== Chlorocebus sabaeus CREB1 – cAMP responsive element binding protein 1 ==

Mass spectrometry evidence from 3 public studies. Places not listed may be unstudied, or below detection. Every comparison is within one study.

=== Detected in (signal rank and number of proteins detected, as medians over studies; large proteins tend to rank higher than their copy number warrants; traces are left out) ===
* Vero E6 cells — rank 2000 of 6100 (1 study)
* Vero E6 cells (Chlorocebus sabaeus with Severe acute respiratory syndrome coronavirus 2) — rank 2100 of 5300 (2 studies)
* COS-7 cells — rank 3200 of 7900 (1 study)